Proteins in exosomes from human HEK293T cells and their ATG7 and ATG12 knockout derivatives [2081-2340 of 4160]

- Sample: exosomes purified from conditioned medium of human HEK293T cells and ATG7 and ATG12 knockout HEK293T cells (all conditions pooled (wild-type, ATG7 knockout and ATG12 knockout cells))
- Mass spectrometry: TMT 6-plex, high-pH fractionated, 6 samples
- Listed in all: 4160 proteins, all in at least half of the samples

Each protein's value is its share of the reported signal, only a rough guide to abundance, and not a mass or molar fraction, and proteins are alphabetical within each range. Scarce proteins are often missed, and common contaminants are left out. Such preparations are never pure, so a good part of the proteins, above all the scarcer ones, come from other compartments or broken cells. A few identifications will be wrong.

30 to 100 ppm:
- ACOX1 (Peroxisomal acyl-coenzyme A oxidase 1)	usual location: peroxisome
- ADK (Adenosine kinase)	usual location: nucleus and cytoplasm
- ADPGK (ADP-dependent glucokinase)	usual location: secreted
- ALDH1L1 (Cytosolic 10-formyltetrahydrofolate dehydrogenase)	usual location: cytoplasm and cytosol
- ALDH3A2 (Aldehyde dehydrogenase family 3 member A2)	usual location: microsome membrane and endoplasmic reticulum
- ANKRD26 (Ankyrin repeat domain-containing protein 26)
- ANKRD50 (Ankyrin repeat domain-containing protein 50)	usual location: endosome
- ANTXR1 (Anthrax toxin receptor 1)	usual location: cell membrane and cell projection
- AP2S1 (AP-2 complex subunit sigma)	usual location: cell membrane and membrane
- AP3D1 (AP-3 complex subunit delta-1)	usual location: cytoplasm and Golgi
- APPL1 (DCC-interacting protein 13-alpha)	usual location: early endosome membrane and nucleus
- ARF4 (ADP-ribosylation factor 4)	usual location: Golgi and membrane
- ARFGAP1 (ADP-ribosylation factor GTPase-activating protein 1)	usual location: cytoplasm and Golgi
- ARHGAP5 (Rho GTPase-activating protein 5)	usual location: cytoplasm and cell membrane
- ARL2 (ADP-ribosylation factor-like protein 2)	usual location: mitochondrion and cytoplasm
- ARL6IP4 (ADP-ribosylation factor-like protein 6-interacting protein 4)	usual location: nucleus and nucleolus
- ARPC5L (Actin-related protein 2/3 complex subunit 5-like protein)	usual location: cytoplasm and cytoskeleton
- ASCC2 (Activating signal cointegrator 1 complex subunit 2)	usual location: nucleus
- ASIC1 (Acid-sensing ion channel 1)	usual location: cell membrane and postsynaptic cell membrane
- ATP2B3 (Plasma membrane calcium-transporting ATPase 3)	usual location: cell membrane and presynaptic cell membrane
- ATP5PO (ATP synthase peripheral stalk subunit OSCP, mitochondrial)	usual location: mitochondrion
- ATP7B (Copper-transporting ATPase 2)	usual location: Golgi and late endosome
- ATP9A (Probable phospholipid-transporting ATPase IIA)	usual location: early endosome membrane and recycling endosome membrane
- AURKB (Aurora kinase B)	usual location: nucleus and chromosome
- B4GALT1 (Beta-1,4-galactosyltransferase 1)	usual location: Golgi and cell membrane
- BAG3 (BAG family molecular chaperone regulator 3)	usual location: nucleus and cytoplasm
- BCR (Breakpoint cluster region protein)	usual location: postsynaptic density and cell projection
- BLVRA (Biliverdin reductase A)	usual location: cytoplasm and cytosol
- BUB3 (Mitotic checkpoint protein BUB3)	usual location: nucleus and chromosome
- C11orf98 (Uncharacterized protein C11orf98)
- C8orf33 (UPF0488 protein C8orf33)
- CAPNS1 (Calpain small subunit 1)	usual location: cytoplasm and cell membrane
- CCN1 (CCN family member 1)	usual location: secreted
- CD44 (CD44 antigen)	usual location: cell membrane and cell projection
- CDC42SE1 (CDC42 small effector protein 1)	usual location: cytoplasm and cytoskeleton
- CEP290 (Centrosomal protein of 290 kDa)	usual location: cytoplasm and cytoskeleton
- CFAP298 (Cilia- and flagella-associated protein 298)	usual location: cytoplasm and cytoskeleton
- CHLSN (Protein cholesin)	usual location: secreted
- CNKSR3/CNK3/IPCEF1 (Connector enhancer of kinase suppressor of ras 3)	usual location: cytoplasm and apical cell membrane
- COPS8 (COP9 signalosome complex subunit 8)	usual location: cytoplasm and nucleus
- COX4I1 (Cytochrome c oxidase subunit 4 isoform 1, mitochondrial)	usual location: mitochondrion
- CRTAP (Cartilage-associated protein)	usual location: secreted and extracellular space
- CS (Citrate synthase, mitochondrial)	usual location: mitochondrion
- CSTB (Cystatin-B)	usual location: cytoplasm and nucleus
- CTCF (Transcriptional repressor CTCF)	usual location: nucleus and nucleoplasm
- CYB5B (Cytochrome b5 type B)	usual location: mitochondrion
- CYCS (Cytochrome c)	usual location: mitochondrion
- CZIB (CXXC motif containing zinc binding protein)
- DCTN4 (Dynactin subunit 4)	usual location: cytoplasm and cytoskeleton
- DCUN1D3 (DCN1-like protein 3)	usual location: cell membrane and cytoplasm
- DCXR (L-xylulose reductase)	usual location: membrane
- DDT/DDTL (D-dopachrome decarboxylase)	usual location: cytoplasm
- DDX6 (Probable ATP-dependent RNA helicase DDX6)	usual location: cytoplasm and p-body
- DEK (Protein DEK)	usual location: nucleus
- DHCR7 (7-dehydrocholesterol reductase)	usual location: endoplasmic reticulum
- DHX36 (ATP-dependent DNA/RNA helicase DHX36)	usual location: nucleus and cytoplasm
- DIAPH2 (Protein diaphanous homolog 2)	usual location: cytoplasm and cytosol
- DNASE2 (Deoxyribonuclease-2-alpha)	usual location: lysosome
- DOCK9 (Dedicator of cytokinesis protein 9)	usual location: endomembrane system
- DUT (Deoxyuridine 5'-triphosphate nucleotidohydrolase, mitochondrial)	usual location: nucleus and mitochondrion
- DVL3 (Segment polarity protein dishevelled homolog DVL-3)	usual location: cytoplasm
- EEA1 (Early endosome antigen 1)	usual location: cytoplasm and early endosome membrane
- EHBP1 (EH domain-binding protein 1)	usual location: cytoplasm and membrane
- EIF1 (Eukaryotic translation initiation factor 1)	usual location: cytoplasm
- ELMO2 (Engulfment and cell motility protein 2)	usual location: cytoplasm and cytosol
- EMC4 (ER membrane protein complex subunit 4)	usual location: endoplasmic reticulum
- EMC8 (ER membrane protein complex subunit 8)	usual location: endoplasmic reticulum
- EXOC6 (Exocyst complex component 6)	usual location: cytoplasm and perinuclear region
- F10 (Coagulation factor X)	usual location: secreted
- FARSB (Phenylalanine--tRNA ligase beta subunit)	usual location: cytoplasm
- FAU (Ubiquitin-like FUBI-ribosomal protein eS30 fusion protein)	usual location: cytoplasm and nucleus
- FDFT1 (Squalene synthase)	usual location: endoplasmic reticulum
- FGFR2 (Fibroblast growth factor receptor 2)	usual location: cell membrane and Golgi
- FHOD1 (FH1/FH2 domain-containing protein 1)	usual location: cytoplasm and cytoskeleton
- FKBP2 (Peptidyl-prolyl cis-trans isomerase FKBP2)	usual location: endoplasmic reticulum
- FSTL1 (Follistatin-related protein 1)	usual location: secreted
- G3BP2 (Ras GTPase-activating protein-binding protein 2)	usual location: cytoplasm and stress granule
- GCLM (Glutamate--cysteine ligase regulatory subunit)
- GEMIN6 (Gem-associated protein 6)	usual location: nucleus and nucleoplasm
- GID8 (Glucose-induced degradation protein 8 homolog)	usual location: cytoplasm and nucleus
- GIT1 (ARF GTPase-activating protein GIT1)	usual location: cytoplasm and synapse
- GJA3 (Gap junction alpha-3 protein)	usual location: cell membrane and cell junction
- GLT8D1 (Glycosyltransferase 8 domain-containing protein 1)	usual location: membrane
- GM2A (Ganglioside GM2 activator)	usual location: lysosome
- GMFB (Glia maturation factor beta)
- GMPR2 (GMP reductase 2)
- GNA12 (Guanine nucleotide-binding protein subunit alpha-12)	usual location: cell membrane and lateral cell membrane
- GNG10 (Guanine nucleotide-binding protein G(I)/G(S)/G(O) subunit gamma-10)	usual location: cell membrane
- GNL1 (Guanine nucleotide-binding protein-like 1)
- GNPDA1 (Glucosamine-6-phosphate deaminase 1)	usual location: cytoplasm
- GOLGA3 (Golgin subfamily A member 3)	usual location: cytoplasm and Golgi
- GOT2 (Aspartate aminotransferase, mitochondrial)	usual location: mitochondrion and cell membrane
- GPS1 (COP9 signalosome complex subunit 1)	usual location: cytoplasm and nucleus
- GSTA2/GSTA1 (Glutathione S-transferase A2)	usual location: cytoplasm
- GSTK1 (Glutathione S-transferase kappa 1)	usual location: peroxisome
- GSTM2 (Glutathione S-transferase Mu 2)	usual location: cytoplasm
- HDAC1 (Histone deacetylase 1)	usual location: nucleus
- HM13 (Signal peptide peptidase)	usual location: endoplasmic reticulum and membrane
- HNRNPAB (Heterogeneous nuclear ribonucleoprotein A/B)	usual location: nucleus and cytoplasm
- HTATIP2 (Protein HTATIP2)	usual location: cytoplasm
- HYAL2 (Hyaluronidase-2)	usual location: cell membrane
- IMMT (MICOS complex subunit MIC60)	usual location: mitochondrion
- IPO4 (Importin-4)	usual location: cytoplasm and nucleus
- ISOC1 (Isochorismatase domain-containing protein 1)
- KCT2 (Keratinocyte-associated transmembrane protein 2)	usual location: membrane
- KHSRP (Far upstream element-binding protein 2)	usual location: nucleus and cytoplasm
- KIF11 (Kinesin-like protein KIF11)	usual location: cytoplasm and cytoskeleton
- KYAT3 (Kynurenine--oxoglutarate transaminase 3)
- LAMP1 (Lysosome-associated membrane glycoprotein 1)	usual location: lysosome and endosome membrane
- LAMTOR1 (Ragulator complex protein LAMTOR1)	usual location: lysosome and late endosome membrane
- LAMTOR3 (Ragulator complex protein LAMTOR3)	usual location: late endosome membrane
- LANCL1 (Glutathione S-transferase LANCL1)	usual location: cytoplasm and cell membrane
- LBR (Delta(14)-sterol reductase LBR)	usual location: nucleus and endoplasmic reticulum
- LCLAT1 (Lysocardiolipin acyltransferase 1)	usual location: endoplasmic reticulum
- LEMD2 (LEM domain-containing protein 2)	usual location: nucleus and cytoplasm
- LIMA1 (LIM domain and actin-binding protein 1)	usual location: cytoplasm and cell junction
- LIX1L (LIX1-like protein)
- LLGL2 (LLGL scribble cell polarity complex component 2)	usual location: cytoplasm
- LRP6 (Low-density lipoprotein receptor-related protein 6)	usual location: cell membrane and endoplasmic reticulum
- LRSAM1 (E3 ubiquitin-protein ligase LRSAM1)	usual location: cytoplasm
- MBTPS1 (Membrane-bound transcription factor site-1 protease)	usual location: endoplasmic reticulum and Golgi
- MEGF11 (Multiple epidermal growth factor-like domains protein 11)	usual location: cell membrane and basolateral cell membrane
- MESD (LRP chaperone MESD)	usual location: endoplasmic reticulum
- MFAP1 (Microfibrillar-associated protein 1)	usual location: nucleus
- MKLN1 (Muskelin)	usual location: cytoplasm and cytosol
- MON2 (Protein MON2 homolog)	usual location: early endosome membrane
- MRI1 (Methylthioribose-1-phosphate isomerase)	usual location: nucleus and cytoplasm
- MTA1 (Metastasis-associated protein MTA1)	usual location: nucleus and cytoplasm
- MTMR1 (Phosphatidylinositol-3-phosphate phosphatase MTMR1)	usual location: cell membrane and cytoplasm
- MTOR (Serine/threonine-protein kinase mTOR)	usual location: lysosome and endoplasmic reticulum
- MXRA7 (Matrix-remodeling-associated protein 7)	usual location: membrane
- NCR3LG1 (Natural cytotoxicity triggering receptor 3 ligand 1)	usual location: cell membrane
- NDC1 (Nucleoporin NDC1)	usual location: nucleus and nuclear pore complex
- NENF (Neudesin)	usual location: secreted and extracellular space
- NEURL4 (Neuralized-like protein 4)	usual location: cytoplasm and cytoskeleton
- NHLRC2 (NHL repeat-containing protein 2)	usual location: cytoplasm and cytosol
- NKD2 (Protein naked cuticle homolog 2)	usual location: cell membrane and cytoplasm
- NME3 (Nucleoside diphosphate kinase 3)	usual location: mitochondrion and cytoplasm
- NOP14 (Nucleolar protein 14)	usual location: nucleus and nucleolus
- NRDC (Nardilysin)	usual location: mitochondrion and cell projection
- NTPCR (Cancer-related nucleoside-triphosphatase)
- NUDCD2 (NudC domain-containing protein 2)	usual location: chromosome and centromere
- OXSR1 (Serine/threonine-protein kinase OSR1)	usual location: cytoplasm
- PACS1 (Phosphofurin acidic cluster sorting protein 1)	usual location: Golgi
- PAFAH1B2 (Platelet-activating factor acetylhydrolase IB subunit alpha2)	usual location: cytoplasm
- PAFAH1B3 (Platelet-activating factor acetylhydrolase IB subunit alpha1)	usual location: cytoplasm
- PARVA (Alpha-parvin)	usual location: cell junction and focal adhesion
- PDE9A (High affinity cGMP-specific 3',5'-cyclic phosphodiesterase 9A)	usual location: cell projection and ruffle membrane
- PDPK1 (3-phosphoinositide-dependent protein kinase 1)	usual location: cytoplasm and nucleus
- PHLDA3 (Pleckstrin homology-like domain family A member 3)	usual location: cytoplasm and membrane
- PHLDB1 (Pleckstrin homology-like domain family B member 1)
- PHPT1 (14 kDa phosphohistidine phosphatase)	usual location: cytoplasm
- PIBF1 (Progesterone-induced-blocking factor 1)	usual location: cytoplasm and cytoskeleton
- PIK3C3 (Phosphatidylinositol 3-kinase catalytic subunit type 3)	usual location: midbody and late endosome
- PIPSL (Putative PIP5K1A and PSMD4-like protein)	usual location: cytoplasm
- PLCH1 (1-phosphatidylinositol 4,5-bisphosphate phosphodiesterase eta-1)	usual location: cytoplasm and membrane
- PLOD2 (Procollagen-lysine,2-oxoglutarate 5-dioxygenase 2)	usual location: rough endoplasmic reticulum membrane
- PLPBP (Pyridoxal phosphate homeostasis protein)
- POLR3A (DNA-directed RNA polymerase III subunit RPC1)	usual location: nucleus and cytoplasm
- PPAT (Amidophosphoribosyltransferase)
- PPIL4 (Peptidyl-prolyl cis-trans isomerase-like 4)	usual location: nucleus
- PPP1R7 (Protein phosphatase 1 regulatory subunit 7)	usual location: nucleus
- PPT1 (Palmitoyl-protein thioesterase 1)	usual location: lysosome and secreted
- PRPF3 (U4/U6 small nuclear ribonucleoprotein Prp3)	usual location: nucleus
- PSEN1 (Presenilin-1)	usual location: endoplasmic reticulum and Golgi
- PSMB2 (Proteasome subunit beta type-2)	usual location: cytoplasm and nucleus
- PSMD10 (26S proteasome non-ATPase regulatory subunit 10)	usual location: cytoplasm and nucleus
- PSMD7 (26S proteasome non-ATPase regulatory subunit 7)
- PSMD8 (26S proteasome non-ATPase regulatory subunit 8)
- PTP4A1 (Protein tyrosine phosphatase type IVA 1)	usual location: cell membrane and early endosome
- PTRH2 (Peptidyl-tRNA hydrolase 2, mitochondrial)	usual location: mitochondrion
- PYGB/PYGM (Glycogen phosphorylase, brain form)
- RAB22A (Ras-related protein Rab-22A)	usual location: endosome membrane and cell membrane
- RAB3GAP1 (Rab3 GTPase-activating protein catalytic subunit)	usual location: cytoplasm and endoplasmic reticulum
- RABGAP1 (Rab GTPase-activating protein 1)	usual location: cytoplasm and cytosol
- RANBP2 (E3 SUMO-protein ligase RanBP2)	usual location: nucleus and nuclear pore complex
- RAP1GDS1 (Rap1 GTPase-GDP dissociation stimulator 1)	usual location: cytoplasm and cytosol
- RDH11 (Retinol dehydrogenase 11)	usual location: endoplasmic reticulum
- RGS19 (Regulator of G-protein signaling 19)	usual location: membrane
- RHBDF1 (Inactive rhomboid protein 1)	usual location: endoplasmic reticulum and Golgi
- RHOF (Rho-related GTP-binding protein RhoF)	usual location: cell membrane and cytoplasm
- RICTOR (Rapamycin-insensitive companion of mTOR)	usual location: cell membrane and endoplasmic reticulum
- RNF114 (E3 ubiquitin-protein ligase RNF114)	usual location: cytoplasm and nucleus
- RPP38 (Ribonuclease P protein subunit p38)	usual location: nucleus and nucleolus
- RRP7A (Ribosomal RNA-processing protein 7 homolog A)	usual location: nucleus and nucleolus
- RSPRY1 (RING finger and SPRY domain-containing protein 1)	usual location: secreted
- RTN4 (Reticulon-4)	usual location: endoplasmic reticulum and cell membrane
- RTN4R (Reticulon-4 receptor)	usual location: cell membrane and membrane raft
- RUFY1 (RUN and FYVE domain-containing protein 1)	usual location: early endosome membrane
- SAE1 (SUMO-activating enzyme subunit 1)	usual location: nucleus
- SCAMP4 (Secretory carrier-associated membrane protein 4)	usual location: membrane
- SCARB2 (Lysosome membrane protein 2)	usual location: lysosome
- SCRN1 (Secernin-1)	usual location: cytoplasm
- SCYL1 (N-terminal kinase-like protein)	usual location: cytoplasm and cytoskeleton
- SEC13 (Protein SEC13 homolog)	usual location: cytoplasmic vesicle and copii-coated vesicle membrane
- SF3B4 (Splicing factor 3B subunit 4)	usual location: nucleus
- SF3B5 (Splicing factor 3B subunit 5)	usual location: nucleus
- SFN (14-3-3 protein sigma)	usual location: cytoplasm and nucleus
- SH3GLB2 (Endophilin-B2)	usual location: cytoplasm
- SKIC3 (Superkiller complex protein 3)	usual location: cytoplasm and nucleus
- SLC20A1 (Sodium-dependent phosphate transporter 1)	usual location: cell membrane
- SLC25A6/SLC25A4 (ADP/ATP translocase 3)	usual location: mitochondrion and membrane
- SLC35B2 (Adenosine 3'-phospho 5'-phosphosulfate transporter 1)	usual location: Golgi
- SLC8A1 (Sodium/calcium exchanger 1)	usual location: cell membrane
- SLC9A6 (Sodium/hydrogen exchanger 6)	usual location: endosome membrane and recycling endosome membrane
- SLMAP (Sarcolemmal membrane-associated protein)	usual location: cell membrane and sarcolemma
- SMO (Protein smoothened)	usual location: cell membrane and cell projection
- SMU1 (WD40 repeat-containing protein SMU1)	usual location: cytoplasm and nucleus
- SNX4 (Sorting nexin-4)	usual location: early endosome membrane
- SPECC1 (Cytospin-B)	usual location: nucleus and membrane
- SPRYD7 (SPRY domain-containing protein 7)
- SRP19 (Signal recognition particle 19 kDa protein)	usual location: cytoplasm and nucleus
- SRRT (Serrate RNA effector molecule homolog)	usual location: nucleus and nucleoplasm
- SSX2IP (Afadin- and alpha-actinin-binding protein)	usual location: cell junction and adherens junction
- STC2 (Stanniocalcin-2)	usual location: secreted
- STK25 (Serine/threonine-protein kinase 25)	usual location: cytoplasm and Golgi
- STK4 (Serine/threonine-protein kinase 4)	usual location: cytoplasm and nucleus
- STOML2 (Stomatin-like protein 2, mitochondrial)	usual location: cell membrane and mitochondrion
- STXBP4 (Syntaxin-binding protein 4)	usual location: cytoplasm
- STXBP6 (Syntaxin-binding protein 6)	usual location: cytoplasm and membrane
- SULF1 (Extracellular sulfatase Sulf-1)	usual location: endoplasmic reticulum and Golgi
- SUMO1 (Small ubiquitin-related modifier 1)	usual location: nucleus and cytoplasm
- SV2A (Synaptic vesicle glycoprotein 2A)	usual location: presynapse and cytoplasmic vesicle
- SWAP70 (Switch-associated protein 70)	usual location: cytoplasm and cell membrane
- TAX1BP3 (Tax1-binding protein 3)	usual location: cytoplasm and nucleus
- TBC1D15 (TBC1 domain family member 15)	usual location: cytoplasm
- TCAF1 (TRPM8 channel-associated factor 1)	usual location: cell membrane
- THBS4 (Thrombospondin-4)	usual location: endoplasmic reticulum and sarcoplasmic reticulum
- TICAM2/TMED7 (TIR domain-containing adapter molecule 2)	usual location: cytoplasm and Golgi
- TIGAR (Fructose-2,6-bisphosphatase TIGAR)	usual location: cytoplasm and nucleus
- TLN2 (Talin-2)	usual location: cytoplasm and cell junction
- TMCO1 (Calcium load-activated calcium channel)	usual location: endoplasmic reticulum and Golgi
- TMEM109 (Voltage-gated monoatomic cation channel TMEM109)	usual location: nucleus and endoplasmic reticulum
- TMEM181 (Transmembrane protein 181)	usual location: membrane
- TMEM230 (Transmembrane protein 230)	usual location: membrane and Golgi
- TMEM43 (Transmembrane protein 43)	usual location: endoplasmic reticulum and nucleus
- TMEM51 (Transmembrane protein 51)	usual location: membrane
- TMEM63B (Mechanosensitive cation channel TMEM63B)	usual location: cell membrane and endoplasmic reticulum
- TMOD3 (Tropomodulin-3)	usual location: cytoplasm and cytoskeleton
- TMSB15B/TMSB15A (Thymosin beta-15B)	usual location: cytoplasm and cytoskeleton
- TOR1AIP1 (Torsin-1A-interacting protein 1)	usual location: nucleus
- TTF2 (Transcription termination factor 2)	usual location: cytoplasm and nucleus
- TUBB2A (Tubulin beta-2A chain)	usual location: cytoplasm and cytoskeleton
- TUBB6 (Tubulin beta-6 chain)	usual location: cytoplasm and cytoskeleton
- TWF1 (Twinfilin-1)	usual location: cytoplasm and cytoskeleton
- U2SURP (U2 snRNP-associated SURP motif-containing protein)	usual location: nucleus
- UACA (Uveal autoantigen with coiled-coil domains and ankyrin repeats)	usual location: nucleus and cytoplasm
- UBR5 (E3 ubiquitin-protein ligase UBR5)	usual location: nucleus and cytoplasm
- UBTD1 (Ubiquitin domain-containing protein 1)
- UNC119B (Protein unc-119 homolog B)	usual location: cell projection and cilium
- UTP15 (U3 small nucleolar RNA-associated protein 15 homolog)	usual location: nucleus and nucleolus
- VAC14 (Protein VAC14 homolog)	usual location: endosome membrane and microsome membrane
- WASF1 (Actin-binding protein WASF1)	usual location: cytoplasm and cytoskeleton
- WDR20 (WD repeat-containing protein 20)	usual location: cytoplasm and nucleus
- WDR3 (WD repeat-containing protein 3)	usual location: nucleus and nucleolus
- WDR36 (WD repeat-containing protein 36)	usual location: nucleus and nucleolus
- WDR46 (WD repeat-containing protein 46)	usual location: nucleus and nucleolus
- WLS (Protein wntless homolog)	usual location: Golgi and cytoplasmic vesicle membrane
- XPNPEP1 (Xaa-Pro aminopeptidase 1)	usual location: cytoplasm and cytosol
- XPO5 (Exportin-5)	usual location: nucleus and cytoplasm